Title: Equus caballus Tubulin beta chain (TUBB3)

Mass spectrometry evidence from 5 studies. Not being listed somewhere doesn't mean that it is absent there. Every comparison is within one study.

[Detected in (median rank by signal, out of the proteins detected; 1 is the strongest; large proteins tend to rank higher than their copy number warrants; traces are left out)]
  myofibroblasts — no. 380 of 3200 (1 study)
  right atrium — no. 780 of 3900 (2 studies, 420 to 1100)
  left atrium — no. 720 of 3100 (3 studies, 600 to 1800)
  left ventricle — no. 1300 of 3600 (2 studies, 680 to 1900)
  right ventricle — no. 1900 of 4600 (1 study)
  deep digital flexor tendon — no. 1700 of 3900 (1 study)
  common digital extensor tendon — no. 1800 of 3800 (1 study)
  superficial digital flexor tendon — no. 2000 of 4600 (1 study)

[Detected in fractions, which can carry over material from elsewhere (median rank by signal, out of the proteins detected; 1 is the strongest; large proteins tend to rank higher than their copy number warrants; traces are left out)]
  endometrial mesenchymal stem cells, culture medium — no. 57 of 230 (1 study)